# TG 18:1_21:1_18:2

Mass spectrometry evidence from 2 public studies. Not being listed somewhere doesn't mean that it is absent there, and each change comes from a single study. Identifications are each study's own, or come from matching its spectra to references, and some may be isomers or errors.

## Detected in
- brown adipose tissue (Mus musculus)  1 study
- ear skin (Mus musculus)  1 study
- kidney (Mus musculus)  1 study
- liver (Mus musculus)  1 study
- skeletal muscle (Mus musculus)  1 study
- small intestine (Mus musculus)  1 study
- testis (Mus musculus)  1 study
- adipose tissue (Mus musculus)  1 study

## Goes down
- Fads2 knockout vs wild type, in liver of 8-10 week old male C57BL/6J mice: 1.8-fold (n=3)